ABRA Actin-binding Rho-activating protein in Homo sapiens

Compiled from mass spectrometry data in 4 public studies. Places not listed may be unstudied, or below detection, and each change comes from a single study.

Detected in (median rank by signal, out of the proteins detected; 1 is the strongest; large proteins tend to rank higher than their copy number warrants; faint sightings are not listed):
• soleus muscle: rank 2400 of 3600 (1 study)
• heart left ventricle: rank 3600 of 6800 (2 studies, 3400 to 3800)

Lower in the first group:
• long-term endurance training vs untrained, in men — vastus lateralis skeletal muscle of adult men — 1.4× (n=9)